TFIIE-beta, Transcription initiation factor IIE subunit beta, Caenorhabditis elegans

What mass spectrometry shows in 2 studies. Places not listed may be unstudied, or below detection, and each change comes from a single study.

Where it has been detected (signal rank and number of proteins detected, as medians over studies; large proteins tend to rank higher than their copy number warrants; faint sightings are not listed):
young adult; #3300 of 5400 (1 study)

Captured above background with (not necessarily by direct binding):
streptavidin pull-downs of biotinylated proteins from whole Caenorhabditis elegans animals | DAF-16::TurboID pull-down vs control line pull-down, wild-type background | quantified only in DAF-16 wild type (n=3)
streptavidin pull-downs of biotinylated proteins from whole Caenorhabditis elegans animals | DAF-16::TurboID pull-down in daf-2(e1370) vs control line pull-down | quantified only in DAF-16 daf-2 (n=3)